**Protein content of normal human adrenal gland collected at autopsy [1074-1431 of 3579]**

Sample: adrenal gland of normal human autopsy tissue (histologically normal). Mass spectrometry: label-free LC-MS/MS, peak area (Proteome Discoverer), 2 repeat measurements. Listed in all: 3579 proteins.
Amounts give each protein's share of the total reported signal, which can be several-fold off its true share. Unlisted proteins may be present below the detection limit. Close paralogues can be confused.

1074. TAGLN2 Transgelin-2: 82 ppm
1075. COQ9 Ubiquinone biosynthesis protein COQ9, mitochondrial: 82 ppm
1076. SERPING1 Plasma protease C1 inhibitor: 82 ppm
1077. DEFA3 Neutrophil defensin 3: 82 ppm
1078. MRC1 Macrophage mannose receptor 1: 82 ppm
1079. PPP2CB Serine/threonine-protein phosphatase 2A catalytic subunit beta isoform: 82 ppm
1080. SNX3 Sorting nexin-3: 82 ppm
1081. RRAS2 Ras-related protein R-Ras2: 82 ppm
1082. DYNLRB1 Dynein light chain roadblock-type 1: 82 ppm
1083. NUMA1 Nuclear mitotic apparatus protein 1: 81 ppm
1084. CLYBL Citramalyl-CoA lyase, mitochondrial: 81 ppm, detected in 1 of 2
1085. LIMS1 LIM and senescent cell antigen-like-containing domain protein 1: 81 ppm
1086. OAT Ornithine aminotransferase, mitochondrial: 81 ppm
1087. SGSH N-sulphoglucosamine sulphohydrolase: 81 ppm
1088. DPM1 Dolichol-phosphate mannosyltransferase subunit 1: 81 ppm
1089. PSMB10 Proteasome subunit beta type-10: 81 ppm
1090. PCBP4 Poly(rC)-binding protein 4: 80 ppm, detected in 1 of 2
1091. ALS2 Alsin: 80 ppm, detected in 1 of 2
1092. NDUFS6 NADH dehydrogenase [ubiquinone] iron-sulfur protein 6, mitochondrial: 80 ppm
1093. PLD3 5'-3' exonuclease PLD3: 80 ppm
1094. TNPO1 Transportin-1: 80 ppm
1095. OGDHL 2-oxoglutarate dehydrogenase-like, mitochondrial: 80 ppm
1096. MPST 3-mercaptopyruvate sulfurtransferase: 80 ppm
1097. RCC2 Protein RCC2: 80 ppm, detected in 1 of 2
1098. OLFML1 Olfactomedin-like protein 1: 80 ppm
1099. SLIRP SRA stem-loop-interacting RNA-binding protein, mitochondrial: 80 ppm
1100. COPS3 COP9 signalosome complex subunit 3: 80 ppm
1101. NDUFB3 NADH dehydrogenase [ubiquinone] 1 beta subcomplex subunit 3: 80 ppm, detected in 1 of 2
1102. COX20 Cytochrome c oxidase assembly protein COX20, mitochondrial: 79 ppm
1103. EIF5 Eukaryotic translation initiation factor 5: 79 ppm
1104. ABCA8 ABC-type organic anion transporter ABCA8: 79 ppm
1105. ME1 NADP-dependent malic enzyme: 79 ppm
1106. TNS3 Tensin-3: 79 ppm
1107. TARDBP TAR DNA-binding protein 43: 79 ppm
1108. EPB41L1 Band 4.1-like protein 1: 79 ppm
1109. HPCAL1 Hippocalcin-like protein 1: 78 ppm
1110. HEXA Beta-hexosaminidase subunit alpha: 78 ppm
1111. C5 Complement C5: 78 ppm
1112. MMUT Methylmalonyl-CoA mutase, mitochondrial: 78 ppm
1113. HNRNPA0 Heterogeneous nuclear ribonucleoprotein A0: 78 ppm
1114. BLVRB Flavin reductase (NADPH): 78 ppm
1115. SEC31A Protein transport protein Sec31A: 77 ppm
1116. FAM114A1 Protein NOXP20: 77 ppm
1117. NDUFB8 NADH dehydrogenase [ubiquinone] 1 beta subcomplex subunit 8, mitochondrial: 77 ppm
1118. NUCB2 Nucleobindin-2: 77 ppm
1119. PLEKHO2 Pleckstrin homology domain-containing family O member 2: 77 ppm
1120. GET3 ATPase GET3: 77 ppm
1121. ISOC1 Isochorismatase domain-containing protein 1: 77 ppm
1122. PSMB4 Proteasome subunit beta type-4: 77 ppm
1123. U2AF2 Splicing factor U2AF 65 kDa subunit: 77 ppm
1124. GBA1 Lysosomal acid glucosylceramidase: 77 ppm
1125. PPP2R1B Serine/threonine-protein phosphatase 2A 65 kDa regulatory subunit A beta isoform: 76 ppm
1126. TPP2 Tripeptidyl-peptidase 2: 76 ppm
1127. AARS1 Alanine--tRNA ligase, cytoplasmic: 76 ppm
1128. RPS25 Small ribosomal subunit protein eS25: 76 ppm
1129. ACLY ATP-citrate synthase: 76 ppm
1130. LBP Lipopolysaccharide-binding protein: 75 ppm
1131. CALB2 Calretinin: 75 ppm
1132. NSDHL Sterol-4-alpha-carboxylate 3-dehydrogenase, decarboxylating: 75 ppm
1133. CAPN1 Calpain-1 catalytic subunit: 75 ppm
1134. GLRX Glutaredoxin-1: 75 ppm
1135. PITRM1 Presequence protease, mitochondrial: 75 ppm
1136. CPT2 Carnitine O-palmitoyltransferase 2, mitochondrial: 75 ppm
1137. TOMM70 Mitochondrial import receptor subunit TOM70: 75 ppm
1138. SET Protein SET: 75 ppm
1139. MAT1A S-adenosylmethionine synthase isoform type-1: 74 ppm
1140. ALDH6A1 Methylmalonate-semialdehyde/malonate-semialdehyde dehydrogenase [acylating], mitochondrial: 74 ppm
1141. RBP4 Retinol-binding protein 4: 74 ppm
1142. GNPDA1 Glucosamine-6-phosphate deaminase 1: 74 ppm
1143. SEC23A Protein transport protein Sec23A: 74 ppm
1144. RPL28 Large ribosomal subunit protein eL28: 74 ppm
1145. TNS2 Tensin-2: 74 ppm
1146. NAXE NAD(P)H-hydrate epimerase: 74 ppm
1147. CAMK1 Calcium/calmodulin-dependent protein kinase type 1: 74 ppm
1148. SEPTIN9 Septin-9: 74 ppm
1149. MRPS23 Small ribosomal subunit protein mS23: 73 ppm
1150. LRP1 Prolow-density lipoprotein receptor-related protein 1: 73 ppm
1151. RRAS Ras-related protein R-Ras: 73 ppm
1152. PC Pyruvate carboxylase, mitochondrial: 73 ppm
1153. EIF2S1 Eukaryotic translation initiation factor 2 subunit 1: 73 ppm
1154. NUDT21 Cleavage and polyadenylation specificity factor subunit 5: 73 ppm
1155. DNM1 Dynamin-1: 73 ppm
1156. POSTN Periostin: 73 ppm
1157. PSMA1 Proteasome subunit alpha type-1: 73 ppm
1158. PRAF2 PRA1 family protein 2: 73 ppm, detected in 1 of 2
1159. TECR Very-long-chain enoyl-CoA reductase: 73 ppm, detected in 1 of 2
1160. SULT1A3 Sulfotransferase 1A3: 73 ppm
1161. UGP2 UTP--glucose-1-phosphate uridylyltransferase: 72 ppm
1162. COPE Coatomer subunit epsilon: 72 ppm
1163. HNRNPLL Heterogeneous nuclear ribonucleoprotein L-like: 72 ppm
1164. M6PR Cation-dependent mannose-6-phosphate receptor: 72 ppm
1165. IARS1 Isoleucine--tRNA ligase, cytoplasmic: 72 ppm
1166. RAB21 Ras-related protein Rab-21: 72 ppm
1167. MMAB Corrinoid adenosyltransferase MMAB: 72 ppm
1168. NDUFA6 NADH dehydrogenase [ubiquinone] 1 alpha subcomplex subunit 6: 72 ppm
1169. RUVBL2 RuvB-like 2: 72 ppm
1170. UBXN4 UBX domain-containing protein 4: 72 ppm
1171. TXNRD2 Thioredoxin reductase 2, mitochondrial: 72 ppm
1172. APOA2 Apolipoprotein A-II: 72 ppm
1173. FLOT1 Flotillin-1: 71 ppm
1174. GSTT1 Glutathione S-transferase theta-1: 71 ppm
1175. KIF5B Kinesin-1 heavy chain: 71 ppm
1176. LYPLA1 Acyl-protein thioesterase 1: 71 ppm
1177. RBBP4 Histone-binding protein RBBP4: 71 ppm
1178. NUDC Nuclear migration protein nudC: 71 ppm
1179. PTRH2 Peptidyl-tRNA hydrolase 2, mitochondrial: 71 ppm
1180. BCKDHB 2-oxoisovalerate dehydrogenase subunit beta, mitochondrial: 70 ppm, detected in 1 of 2
1181. DDX39A ATP-dependent RNA helicase DDX39A: 70 ppm
1182. IARS2 Isoleucine--tRNA ligase, mitochondrial: 70 ppm
1183. PSMD7 26S proteasome non-ATPase regulatory subunit 7: 70 ppm
1184. HARS1 Histidine--tRNA ligase, cytoplasmic: 70 ppm
1185. RALA Ras-related protein Ral-A: 70 ppm
1186. CAMK2D Calcium/calmodulin-dependent protein kinase type II subunit delta: 70 ppm
1187. PRKCG Protein kinase C gamma type: 70 ppm
1188. FUS RNA-binding protein FUS: 70 ppm
1189. CSNK2A1 Casein kinase II subunit alpha: 70 ppm
1190. NIT2 Omega-amidase NIT2: 70 ppm
1191. EIF2S3 Eukaryotic translation initiation factor 2 subunit 3: 70 ppm
1192. TMPRSS13 Transmembrane protease serine 13: 70 ppm, detected in 1 of 2
1193. PRSS1 Serine protease 1: 70 ppm, detected in 1 of 2
1194. PNMT Phenylethanolamine N-methyltransferase: 69 ppm
1195. LAMA5 Laminin subunit alpha-5: 69 ppm
1196. OSBP Oxysterol-binding protein 1: 69 ppm
1197. BPNT1 3'(2'),5'-bisphosphate nucleotidase 1: 69 ppm
1198. MYLK2 Myosin light chain kinase 2, skeletal/cardiac muscle: 69 ppm
1199. MYLK3 Myosin light chain kinase 3: 69 ppm
1200. MAPK12 Mitogen-activated protein kinase 12: 69 ppm
1201. HINT1 Adenosine 5'-monophosphoramidase HINT1: 69 ppm
1202. PHPT1 14 kDa phosphohistidine phosphatase: 69 ppm
1203. CHID1 Chitinase domain-containing protein 1: 68 ppm
1204. RHOB Rho-related GTP-binding protein RhoB: 68 ppm
1205. GNPDA2 Glucosamine-6-phosphate deaminase 2: 68 ppm
1206. GCN1 Stalled ribosome sensor GCN1: 68 ppm
1207. TKFC Triokinase/FMN cyclase: 68 ppm
1208. GSR Glutathione reductase, mitochondrial: 68 ppm
1209. SCAMP2 Secretory carrier-associated membrane protein 2: 68 ppm
1210. HDAC1 Histone deacetylase 1: 68 ppm
1211. TFG Protein TFG: 68 ppm
1212. SSR1 Translocon-associated protein subunit alpha: 68 ppm
1213. NIT1 Deaminated glutathione amidase: 68 ppm
1214. PSMA3 Proteasome subunit alpha type-3: 68 ppm
1215. FUBP1 Far upstream element-binding protein 1: 68 ppm
1216. APEH Acylamino-acid-releasing enzyme: 68 ppm
1217. COPB1 Coatomer subunit beta: 68 ppm
1218. IGHV3-30 Immunoglobulin heavy variable 3-30: 68 ppm
1219. ARPC1A Actin-related protein 2/3 complex subunit 1A: 67 ppm
1220. IDH2 Isocitrate dehydrogenase [NADP], mitochondrial: 67 ppm
1221. NSFL1C NSFL1 cofactor p47: 67 ppm
1222. VPS29 Vacuolar protein sorting-associated protein 29: 67 ppm
1223. DCTN2 Dynactin subunit 2: 67 ppm
1224. PLIN4 Perilipin-4: 67 ppm
1225. FDPS Farnesyl pyrophosphate synthase: 67 ppm
1226. RANBP1 Ran-specific GTPase-activating protein: 67 ppm
1227. DDX1 ATP-dependent RNA helicase DDX1: 67 ppm
1228. ACP1 Low molecular weight phosphotyrosine protein phosphatase: 66 ppm
1229. NPC1 NPC intracellular cholesterol transporter 1: 66 ppm
1230. CBX3 Chromobox protein homolog 3: 66 ppm
1231. CTNNA2 Catenin alpha-2: 66 ppm
1232. MTARC2 Mitochondrial amidoxime reducing component 2: 66 ppm
1233. FKBP4 Peptidyl-prolyl cis-trans isomerase FKBP4: 66 ppm
1234. PAFAH1B1 Platelet-activating factor acetylhydrolase IB subunit beta: 66 ppm
1235. SRPRB Signal recognition particle receptor subunit beta: 66 ppm
1236. PSMD5 26S proteasome non-ATPase regulatory subunit 5: 66 ppm
1237. PRKDC DNA-dependent protein kinase catalytic subunit: 65 ppm
1238. AKR1C1 Aldo-keto reductase family 1 member C1: 65 ppm
1239. RBMXL2 RNA-binding motif protein, X-linked-like-2: 65 ppm
1240. NDUFA8 NADH dehydrogenase [ubiquinone] 1 alpha subcomplex subunit 8: 65 ppm
1241. DHCR7 7-dehydrocholesterol reductase: 65 ppm
1242. MAP1B Microtubule-associated protein 1B: 65 ppm
1243. ACOT13 Acyl-coenzyme A thioesterase 13: 65 ppm
1244. RARS1 Arginine--tRNA ligase, cytoplasmic: 65 ppm
1245. SOD2 Superoxide dismutase [Mn], mitochondrial: 65 ppm
1246. PLS1 Plastin-1: 65 ppm
1247. CDH2 Cadherin-2: 64 ppm
1248. SFXN3 Sideroflexin-3: 64 ppm
1249. RMDN2 Regulator of microtubule dynamics protein 2: 64 ppm
1250. ATP2B1 Plasma membrane calcium-transporting ATPase 1: 64 ppm
1251. USP14 Ubiquitin carboxyl-terminal hydrolase 14: 64 ppm
1252. DHRS1 Dehydrogenase/reductase SDR family member 1: 64 ppm
1253. RPS17 Small ribosomal subunit protein eS17: 64 ppm
1254. KCTD12 BTB/POZ domain-containing protein KCTD12: 63 ppm
1255. SPTBN2 Spectrin beta chain, non-erythrocytic 2: 63 ppm
1256. LAMTOR3 Ragulator complex protein LAMTOR3: 63 ppm, detected in 1 of 2
1257. LYPLAL1 Lysophospholipase-like protein 1: 63 ppm
1258. CORO1A Coronin-1A: 63 ppm
1259. HDAC2 Histone deacetylase 2: 63 ppm
1260. DNM3 Dynamin-3: 63 ppm
1261. VCAN Versican core protein: 63 ppm
1262. RPL3L Ribosomal protein uL3-like: 63 ppm
1263. PSMD3 26S proteasome non-ATPase regulatory subunit 3: 63 ppm
1264. SERPINF1 Pigment epithelium-derived factor: 63 ppm
1265. CRIP2 Cysteine-rich protein 2: 63 ppm
1266. USO1 General vesicular transport factor p115: 62 ppm
1267. PRPF19 Pre-mRNA-processing factor 19: 62 ppm
1268. DPP3 Dipeptidyl peptidase 3: 62 ppm
1269. TFAM Transcription factor A, mitochondrial: 62 ppm
1270. ME2 NAD-dependent malic enzyme, mitochondrial: 62 ppm
1271. TCIRG1 V-type proton ATPase 116 kDa subunit a 3: 62 ppm
1272. EIF3A Eukaryotic translation initiation factor 3 subunit A: 62 ppm
1273. DCTN1 Dynactin subunit 1: 62 ppm
1274. DNAJC11 DnaJ homolog subfamily C member 11: 62 ppm
1275. SORBS1 Sorbin and SH3 domain-containing protein 1: 62 ppm
1276. AHNAK2 Protein AHNAK2: 61 ppm, detected in 1 of 2
1277. PMPCA Mitochondrial-processing peptidase subunit alpha: 61 ppm
1278. LASP1 LIM and SH3 domain protein 1: 61 ppm
1279. SCRN1 Secernin-1: 61 ppm
1280. SCGN Secretagogin: 61 ppm, detected in 1 of 2
1281. CMBL Carboxymethylenebutenolidase homolog: 61 ppm
1282. TMEM245 Transmembrane protein 245: 61 ppm
1283. CAMK1D Calcium/calmodulin-dependent protein kinase type 1D: 61 ppm
1284. PTPA Serine/threonine-protein phosphatase 2A activator: 61 ppm
1285. SKP1 S-phase kinase-associated protein 1: 61 ppm
1286. GLG1 Golgi apparatus protein 1: 60 ppm
1287. SEC61A2 Protein transport protein Sec61 subunit alpha isoform 2: 60 ppm
1288. MOGS Mannosyl-oligosaccharide glucosidase: 60 ppm
1289. PFN2 Profilin-2: 60 ppm
1290. ECI1 Enoyl-CoA delta isomerase 1, mitochondrial: 60 ppm, detected in 1 of 2
1291. SSB Lupus La protein: 60 ppm
1292. LACTB Serine beta-lactamase-like protein LACTB, mitochondrial: 60 ppm
1293. AKR1C3 Aldo-keto reductase family 1 member C3: 60 ppm
1294. PSMD1 26S proteasome non-ATPase regulatory subunit 1: 60 ppm
1295. PSMF1 Proteasome inhibitor PI31 subunit: 60 ppm
1296. ACOT9 Acyl-coenzyme A thioesterase 9, mitochondrial: 60 ppm
1297. FERMT2 Fermitin family homolog 2: 60 ppm
1298. FBL rRNA 2'-O-methyltransferase fibrillarin: 60 ppm
1299. ACSS3 Acyl-CoA synthetase short-chain family member 3, mitochondrial: 60 ppm
1300. IDH3B Isocitrate dehydrogenase [NAD] subunit beta, mitochondrial: 60 ppm
1301. CLTA Clathrin light chain A: 60 ppm
1302. GLIPR2 Golgi-associated plant pathogenesis-related protein 1: 60 ppm
1303. LARS1 Leucine--tRNA ligase, cytoplasmic: 60 ppm
1304. LSM3 U6 snRNA-associated Sm-like protein LSm3: 60 ppm
1305. CBR4 3-oxoacyl-[acyl-carrier-protein] reductase: 60 ppm
1306. RALY RNA-binding protein Raly: 60 ppm
1307. MT1H Metallothionein-1H: 60 ppm
1308. H1-10 Histone H1.10: 59 ppm
1309. RPL26L1 Ribosomal protein uL24-like: 59 ppm
1310. FBLN1 Fibulin-1: 59 ppm
1311. PSME4 Proteasome activator complex subunit 4: 59 ppm, detected in 1 of 2
1312. LSM1 U6 snRNA-associated Sm-like protein LSm1: 59 ppm, detected in 1 of 2
1313. ACSL3 Fatty acid CoA ligase Acsl3: 59 ppm
1314. GPD2 Glycerol-3-phosphate dehydrogenase, mitochondrial: 59 ppm
1315. ILK Scaffold protein ILK: 59 ppm
1316. MFAP2 Microfibrillar-associated protein 2: 59 ppm
1317. PRXL2A Peroxiredoxin-like 2A: 59 ppm
1318. CFHR5 Complement factor H-related protein 5: 59 ppm
1319. ACOT1 Acyl-coenzyme A thioesterase 1: 59 ppm
1320. AKR7A3 Aldo-keto reductase family 7 member A3: 59 ppm
1321. EEF1E1 Eukaryotic translation elongation factor 1 epsilon-1: 59 ppm, detected in 1 of 2
1322. FKBP3 Peptidyl-prolyl cis-trans isomerase FKBP3: 58 ppm
1323. KIF5A Kinesin heavy chain isoform 5A: 58 ppm
1324. KIF5C Kinesin heavy chain isoform 5C: 58 ppm
1325. PAPSS1 Bifunctional 3'-phosphoadenosine 5'-phosphosulfate synthase 1: 58 ppm, detected in 1 of 2
1326. PRMT1 Protein arginine N-methyltransferase 1: 58 ppm
1327. COX7A2L Cytochrome c oxidase subunit 7A2-like, mitochondrial: 58 ppm
1328. CRYAB Alpha-crystallin B chain: 58 ppm
1329. PSMC1 26S proteasome regulatory subunit 4: 58 ppm
1330. H1-5 Histone H1.5: 57 ppm
1331. AKR1C4 Aldo-keto reductase family 1 member C4: 57 ppm
1332. EWSR1 RNA-binding protein EWS: 57 ppm
1333. CTNND1 Catenin delta-1: 57 ppm
1334. PDHA1 Pyruvate dehydrogenase E1 component subunit alpha, somatic form, mitochondrial: 57 ppm
1335. VPS26A Vacuolar protein sorting-associated protein 26A: 57 ppm
1336. GPD1 Glycerol-3-phosphate dehydrogenase [NAD(+)], cytoplasmic: 57 ppm
1337. NAPG Gamma-soluble NSF attachment protein: 57 ppm
1338. AADAC Arylacetamide deacetylase: 57 ppm
1339. NDUFA13 NADH dehydrogenase [ubiquinone] 1 alpha subcomplex subunit 13: 56 ppm
1340. AP1G1 AP-1 complex subunit gamma-1: 56 ppm
1341. PPP2R2D Serine/threonine-protein phosphatase 2A 55 kDa regulatory subunit B delta isoform: 56 ppm
1342. QARS1 Glutamine--tRNA ligase: 55 ppm
1343. ARPC5 Actin-related protein 2/3 complex subunit 5: 55 ppm
1344. MCCC1 Methylcrotonoyl-CoA carboxylase subunit alpha, mitochondrial: 55 ppm
1345. SNRPD3 Small nuclear ribonucleoprotein Sm D3: 55 ppm, detected in 1 of 2
1346. SORD Sorbitol dehydrogenase: 55 ppm
1347. CTNNB1 Catenin beta-1: 55 ppm
1348. COL1A2 Collagen alpha-2(I) chain: 55 ppm
1349. SNRPB Small nuclear ribonucleoprotein-associated proteins B and B': 55 ppm, detected in 1 of 2
1350. TNPO2 Transportin-2: 55 ppm
1351. TTLL12 Tubulin--tyrosine ligase-like protein 12: 55 ppm
1352. TARS1 Threonine--tRNA ligase 1, cytoplasmic: 55 ppm
1353. TMLHE Trimethyllysine dioxygenase, mitochondrial: 55 ppm, detected in 1 of 2
1354. DLG1 Disks large homolog 1: 55 ppm
1355. SEPTIN4 Septin-4: 54 ppm
1356. CYBB NADPH oxidase 2: 54 ppm
1357. EHD4 EH domain-containing protein 4: 54 ppm
1358. LAMB1 Laminin subunit beta-1: 54 ppm
1359. RPL37A Large ribosomal subunit protein eL43: 54 ppm
1360. CFI Complement factor I: 54 ppm
1361. CNP 2',3'-cyclic-nucleotide 3'-phosphodiesterase: 54 ppm
1362. MYOF Myoferlin: 54 ppm
1363. BIN1 Myc box-dependent-interacting protein 1: 54 ppm
1364. CMPK1 UMP-CMP kinase: 54 ppm
1365. SEC24C Protein transport protein Sec24C: 54 ppm
1366. EFTUD2 116 kDa U5 small nuclear ribonucleoprotein component: 54 ppm
1367. COPA Coatomer subunit alpha: 54 ppm
1368. PSMD12 26S proteasome non-ATPase regulatory subunit 12: 54 ppm
1369. EIF3L Eukaryotic translation initiation factor 3 subunit L: 54 ppm
1370. ARL3 ADP-ribosylation factor-like protein 3: 54 ppm
1371. HK1 Hexokinase-1: 54 ppm
1372. LIPE Hormone-sensitive lipase: 54 ppm
1373. NQO2 Ribosyldihydronicotinamide dehydrogenase [quinone]: 54 ppm
1374. BLVRA Biliverdin reductase A: 54 ppm
1375. RSU1 Ras suppressor protein 1: 53 ppm
1376. SEPTIN5 Septin-5: 53 ppm
1377. EBP 3-beta-hydroxysteroid-Delta(8),Delta(7)-isomerase: 53 ppm
1378. NADK2 NAD kinase 2, mitochondrial: 53 ppm
1379. PSMB5 Proteasome subunit beta type-5: 53 ppm
1380. SEC61A1 Protein transport protein Sec61 subunit alpha isoform 1: 53 ppm
1381. AKR1C2 Aldo-keto reductase family 1 member C2: 53 ppm
1382. RPL26 Large ribosomal subunit protein uL24: 53 ppm
1383. HLA-B HLA class I histocompatibility antigen, B alpha chain: 53 ppm
1384. GARS1 Glycine--tRNA ligase: 53 ppm
1385. SCP2 Sterol carrier protein 2: 53 ppm
1386. DDAH2 Putative hydrolase DDAH2: 53 ppm
1387. FOLR2 Folate receptor beta: 53 ppm
1388. ATP6V0D1 V-type proton ATPase subunit d 1: 52 ppm
1389. DNAJB11 DnaJ homolog subfamily B member 11: 52 ppm
1390. MGST3 Glutathione S-transferase 3, mitochondrial: 52 ppm
1391. NDRG1 Protein NDRG1: 52 ppm
1392. VARS1 Valine--tRNA ligase: 52 ppm
1393. SNRPGP15 Putative small nuclear ribonucleoprotein G-like protein 15: 52 ppm, detected in 1 of 2
1394. DYNC1I2 Cytoplasmic dynein 1 intermediate chain 2: 52 ppm
1395. SUB1 Activated RNA polymerase II transcriptional coactivator p15: 52 ppm
1396. BSG Basigin: 52 ppm
1397. CGNL1 Cingulin-like protein 1: 52 ppm
1398. RBBP7 Histone-binding protein RBBP7: 52 ppm
1399. GAR1 H/ACA ribonucleoprotein complex subunit 1: 52 ppm
1400. GPS1 COP9 signalosome complex subunit 1: 52 ppm
1401. MCAM Cell surface glycoprotein MUC18: 51 ppm
1402. PARP1 Poly [ADP-ribose] polymerase 1: 51 ppm
1403. AGT Angiotensinogen: 51 ppm
1404. SACM1L Phosphatidylinositol-3-phosphatase SAC1: 51 ppm
1405. PDLIM5 PDZ and LIM domain protein 5: 51 ppm
1406. PDGFRB Platelet-derived growth factor receptor beta: 51 ppm
1407. KHDRBS1 KH domain-containing, RNA-binding, signal transduction-associated protein 1: 51 ppm, detected in 1 of 2
1408. FUCA1 Tissue alpha-L-fucosidase: 51 ppm
1409. EIF3C Eukaryotic translation initiation factor 3 subunit C: 51 ppm
1410. PSMD8 26S proteasome non-ATPase regulatory subunit 8: 51 ppm
1411. ANKFY1 Rabankyrin-5: 50 ppm
1412. ITGA2 Integrin alpha-2: 50 ppm
1413. ATP2B3 Plasma membrane calcium-transporting ATPase 3: 50 ppm
1414. TSN Translin: 50 ppm
1415. ACSL4 Long-chain-fatty-acid--CoA ligase 4: 50 ppm
1416. ERAP1 Endoplasmic reticulum aminopeptidase 1: 50 ppm
1417. ITPA Inosine triphosphate pyrophosphatase: 50 ppm
1418. RTRAF RNA transcription, translation and transport factor protein: 50 ppm
1419. IMPDH2 Inosine-5'-monophosphate dehydrogenase 2: 50 ppm
1420. HTATIP2 Protein HTATIP2: 50 ppm
1421. TMX2 Thioredoxin-related transmembrane protein 2: 50 ppm
1422. PRKCA Protein kinase C alpha type: 50 ppm
1423. LHPP Phospholysine phosphohistidine inorganic pyrophosphate phosphatase: 49 ppm
1424. MAT2A S-adenosylmethionine synthase isoform type-2: 49 ppm
1425. PAICS Bifunctional phosphoribosylaminoimidazole carboxylase/phosphoribosylaminoimidazole succinocarboxamide synthetase: 49 ppm
1426. OPA1 Dynamin-like GTPase OPA1, mitochondrial: 49 ppm
1427. LIPA Lysosomal acid lipase/cholesteryl ester hydrolase: 49 ppm
1428. GRB2 Growth factor receptor-bound protein 2: 49 ppm
1429. DDX3Y ATP-dependent RNA helicase DDX3Y: 49 ppm
1430. SOAT1 Sterol O-acyltransferase 1: 49 ppm
1431. POLD1 DNA polymerase delta catalytic subunit: 49 ppm, detected in 1 of 2